Rattus norvegicus Tensin3 (TSN3)

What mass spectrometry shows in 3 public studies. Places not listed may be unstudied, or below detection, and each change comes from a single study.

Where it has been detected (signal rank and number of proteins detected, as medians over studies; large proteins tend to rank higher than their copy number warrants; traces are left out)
  Sertoli cells — no. 1000 of 4400 (1 study)
  R28 cells — no. 2800 of 4200 (1 study)
  heart — no. 4700 of 6700 (1 study)